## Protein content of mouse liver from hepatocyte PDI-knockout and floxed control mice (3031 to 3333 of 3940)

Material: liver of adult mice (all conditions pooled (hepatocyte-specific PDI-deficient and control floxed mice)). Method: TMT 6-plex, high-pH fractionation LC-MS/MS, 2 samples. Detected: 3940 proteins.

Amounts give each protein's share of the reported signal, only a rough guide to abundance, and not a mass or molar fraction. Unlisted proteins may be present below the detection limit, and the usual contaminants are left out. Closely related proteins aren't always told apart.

Srgap2: 47 ppm; Npr1: 47 ppm; Col4a2: 47 ppm; Gatd1: 47 ppm; Slc25a46: 47 ppm; Zfpl1: 47 ppm; Nsrp1: 47 ppm; Myo1d: 47 ppm; Prpf31: 47 ppm; Mdp1: 47 ppm; Thumpd1: 47 ppm; H2-Eb1: 47 ppm; Rpl37a: 47 ppm; Prkra: 47 ppm; Eef1e1: 47 ppm; H2ac21: 47 ppm; Commd9: 47 ppm.
Rchy1: 46 ppm; Galk2: 46 ppm; Zc3h14: 46 ppm; Larp7: 46 ppm; Dag1: 46 ppm; Dtnb/Dtna: 46 ppm; Nup50: 46 ppm; Alg2: 46 ppm; Pir: 46 ppm; F10: 46 ppm; Hdhd5: 46 ppm; Lars2: 46 ppm; Myd88: 46 ppm; Pdcl3: 46 ppm; Poglut1: 46 ppm; Snap47: 46 ppm; Lancl1: 46 ppm.
F9: 46 ppm; Cdk9: 45 ppm; Drg2: 45 ppm; Bcr: 45 ppm; Sp100/Csprs: 45 ppm; Crygf/Cryge: 45 ppm; Ftl1: 45 ppm; Cwc22: 45 ppm; Srp9: 45 ppm; Cnp: 45 ppm; Bckdk: 45 ppm; Rbm3: 45 ppm; Ogt: 45 ppm; Rrm1: 45 ppm; Lyrm4: 45 ppm; Vps25: 45 ppm; Erlec1: 45 ppm.
Pfkp: 45 ppm; Igfbp7: 45 ppm; Ndufaf8: 45 ppm; Ppp2r5e: 45 ppm; Ttc9c: 45 ppm; Fsip2: 45 ppm; Gorasp1: 45 ppm; Gstt2: 45 ppm; Scamp1: 45 ppm; Acot2: 45 ppm; Grpel2: 45 ppm; Pi4k2a: 45 ppm; Mrpl44: 44 ppm; Ralb: 44 ppm; Galnt2: 44 ppm; Cda: 44 ppm; Tpcn1: 44 ppm.
Syvn1: 44 ppm; Lama5: 44 ppm; Mrps14: 44 ppm; Thoc3: 44 ppm; Man2b2: 44 ppm; Ubxn6: 44 ppm; Mlf2: 44 ppm; Nfkbib: 44 ppm; Guf1: 44 ppm; Arl6ip5: 44 ppm; Ocln: 44 ppm; Timm10: 44 ppm; Tpd52: 44 ppm; Exosc9: 44 ppm; Kifbp: 43 ppm; Pawr: 43 ppm; Hook1: 43 ppm.
Rbm8a: 43 ppm; Wnk1: 43 ppm; Mcm5: 43 ppm; Wwp2: 43 ppm; Prps2: 43 ppm; Tmem109: 43 ppm; Ttc39b: 43 ppm; Mtfp1: 43 ppm; Commd3: 43 ppm; Gpc4: 43 ppm; Leo1: 43 ppm; Csnk2a2: 43 ppm; Hip1: 43 ppm; Ablim3: 43 ppm; Galns: 43 ppm; Thoc5: 43 ppm; Rfk: 43 ppm.
Ybx3: 43 ppm; Xpnpep3: 43 ppm; Mark3/Mark1: 43 ppm; Spg7: 42 ppm; Ugt1a6: 42 ppm; Otud6b: 42 ppm; Prkaa1: 42 ppm; Pin4: 42 ppm; Slc39a7: 42 ppm; Nalcn: 42 ppm; Slc6a9: 42 ppm; Riok3: 42 ppm; Stx8: 42 ppm; Mcur1: 42 ppm; Spart: 42 ppm; Lrrc40: 42 ppm; Comtd1: 42 ppm.
Nr2f2: 41 ppm; Pyroxd2: 41 ppm; Rab43: 41 ppm; Ubl4a: 41 ppm; Ngp: 41 ppm; Pex11a: 41 ppm; Ndufa11: 41 ppm; Ptpn18: 41 ppm; Ubxn4: 41 ppm; Exoc2: 41 ppm; Trim34a: 41 ppm; Tnrc6b: 41 ppm; Ddx47: 41 ppm; Bgn: 41 ppm; Nasp: 41 ppm; Ciapin1: 41 ppm; Tars3: 41 ppm.
Nisch: 41 ppm; Eny2: 41 ppm; Cox7b: 41 ppm; Fam162a: 41 ppm; Polr2h: 41 ppm; Mrpl13: 41 ppm; Borcs5: 40 ppm; Vps33b: 40 ppm; Opa3: 40 ppm; Fbxo22: 40 ppm; Pnpla7: 40 ppm; Aven: 40 ppm; Itgal: 40 ppm; Mrpl22: 40 ppm; Plekha7: 40 ppm; Ppfibp2: 40 ppm; Atg5: 40 ppm.
Slc12a7: 40 ppm; Dctn5: 40 ppm; Phf5a: 40 ppm; Dnajc19: 40 ppm; Slc39a4: 40 ppm; Rnps1: 40 ppm; Papss1: 40 ppm; Kras: 40 ppm; Smarcd2: 39 ppm; Fmo2: 39 ppm; Sgpp1: 39 ppm; Inf2: 39 ppm; S100a6: 39 ppm; F5: 39 ppm; Sypl1: 39 ppm; Hnrnpdl: 39 ppm; Timm8b: 39 ppm.
Asap1: 39 ppm; Smoc1: 39 ppm; Cisd3: 39 ppm; Uxt: 39 ppm; Pld2: 39 ppm; Rhbdf2: 39 ppm; Stx18: 39 ppm; Bid: 39 ppm; Rps6ka3: 39 ppm; Fbxo6: 39 ppm; Rnf214: 38 ppm; Ralgapa1: 38 ppm; Gcc1: 38 ppm; Kdsr: 38 ppm; Nhp2: 38 ppm; Galt: 38 ppm; Rnf5: 38 ppm.
Fam50a/Fam50b: 38 ppm; Irgq: 38 ppm; Gabpa: 38 ppm; Ipo4: 38 ppm; Erbin: 38 ppm; Cpsf2: 38 ppm; Tnpo3: 38 ppm; Upp1: 38 ppm; Elp3: 38 ppm; Sat2: 38 ppm; Ash2l: 38 ppm; Ivns1abp: 38 ppm; Arpp19: 38 ppm; Cybb: 38 ppm; Aarsd1: 37 ppm; Bccip: 37 ppm; Dtymk: 37 ppm.
Ubac1: 37 ppm; B4galnt1: 37 ppm; Syt1/Syt2: 37 ppm; Kpna1: 37 ppm; Sh2b1/Sh2b2: 37 ppm; Pik3ca: 37 ppm; Ankzf1: 37 ppm; Sumf1: 37 ppm; Anp32b: 37 ppm; Clasp1: 37 ppm; Atxn3: 37 ppm; Tcf25: 37 ppm; Bag4: 37 ppm; Il6st: 37 ppm; Tmem120a: 37 ppm; Tmem41b: 37 ppm; Eif2b4: 37 ppm.
Gucy1b1: 37 ppm; Qrich1: 37 ppm; Rcn3: 36 ppm; Tspan9: 36 ppm; Mical3: 36 ppm; Mcee: 36 ppm; Rbck1: 36 ppm; Ppil1: 36 ppm; Tns3: 36 ppm; Lclat1: 36 ppm; Ldah: 36 ppm; Serpina1b: 36 ppm; Pecam1: 36 ppm; Lipt1: 36 ppm; Ifi35: 36 ppm; Ist1: 36 ppm; Sptb: 36 ppm.
Shroom1: 36 ppm; Miga2: 36 ppm; Strn: 36 ppm; Erg28: 36 ppm; Washc2: 36 ppm; Vps37b: 36 ppm; Cryaa: 36 ppm; Fn3krp: 36 ppm; Bcam: 35 ppm; Atrx: 35 ppm; Ngly1: 35 ppm; Mrps21: 35 ppm; Sema4g: 35 ppm; Pank4: 35 ppm; Myadm: 35 ppm; Dars2: 35 ppm; Hdac5: 35 ppm.
Abcg8: 35 ppm; Col4a1: 35 ppm; Prkca/Prkcb: 35 ppm; Fetub: 35 ppm; Rbm22: 35 ppm; Maco1: 35 ppm; Phpt1: 35 ppm; Slc38a3: 35 ppm; Orai1: 35 ppm; Elp2: 35 ppm; Washc4: 35 ppm; Septin8: 35 ppm; Jmjd8: 35 ppm; Smad5/Smad9/Smad1: 35 ppm; Tmtc3: 35 ppm; Sh3bp2: 35 ppm; Prlr: 34 ppm.
Mboat7: 34 ppm; Trafd1: 34 ppm; Siglec1: 34 ppm; Slc38a10: 34 ppm; Naa50: 34 ppm; Tdrkh: 34 ppm; Nup54: 34 ppm; Stub1: 34 ppm; Nr2f6: 34 ppm; Imp3: 34 ppm; Timm17b: 34 ppm; Dap3: 34 ppm; Bpnt2: 34 ppm; Sf3b5: 34 ppm; UPF0598 protein C8orf82 homolog (Q8VE95): 34 ppm; Gdap2: 34 ppm; Ncor1: 34 ppm.
Trip4: 34 ppm; Aasdhppt: 33 ppm; C1s1/C1s2: 33 ppm; Cab39l: 33 ppm; Engase: 33 ppm; Hspb8: 33 ppm; Met: 33 ppm; Yes1: 33 ppm; Rfc5: 33 ppm; Mapk9/Mapk8/Mapk10: 33 ppm; Cwc15: 33 ppm; Ibtk: 33 ppm; Ptbp1: 33 ppm; Tsr1: 33 ppm.